## KAZALD1, Kazal-type serine protease inhibitor domain-containing protein 1, Homo sapiens [Q96I82]

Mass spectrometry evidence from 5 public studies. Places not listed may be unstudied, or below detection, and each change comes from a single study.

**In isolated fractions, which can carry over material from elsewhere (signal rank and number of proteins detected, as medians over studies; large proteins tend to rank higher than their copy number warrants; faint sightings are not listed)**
  T-47D cells, extracellular vesicles	rank 89 of 690 (1 study)

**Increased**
  LYN knockout vs wild type, in secreted proteins in serum-free conditioned medium of human HS-5 bone marrow stromal cells: quantified only in LYN KO (n=3)
  TGFb1 (20 ng/ml, 5 h) vs untreated, both with control siRNA, in conditioned medium of immortalized Duchenne muscular dystrophy human myotubes: 8.4-fold (n=3)
  TGFb1 (20 ng/ml, 5 h) vs untreated, both with SETDB1 knockdown, in conditioned medium of immortalized Duchenne muscular dystrophy human myotubes: quantified only in siSETDB1 + TGFb (n=3)
  GRASP55 knockout vs wild type, in secreted proteins in culture medium of human WI-26 fibroblasts: 1.7-fold (n=4)

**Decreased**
  palbociclib (7 days) vs DMSO, in serum-free culture medium of human MDA-MB-231 breast cancer cells: 2.4-fold (n=3)